Title: CDH3 Cadherin 3, Macaca mulatta [F6RPA3]

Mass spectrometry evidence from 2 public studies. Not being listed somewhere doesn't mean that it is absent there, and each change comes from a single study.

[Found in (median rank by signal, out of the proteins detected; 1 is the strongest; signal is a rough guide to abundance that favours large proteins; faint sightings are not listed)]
- uterus	#2200 of 4800 (1 study)
- thymus	#4400 of 6800 (1 study)
- spleen	#4300 of 6400 (1 study)

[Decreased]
- gestation day 110 vs day 85 [albumin-depleted amniotic fluid from pregnant rhesus macaques]: 2.2× (n=7)
- gestation day 135 vs day 85 [albumin-depleted amniotic fluid from pregnant rhesus macaques]: 2.3× (n=7)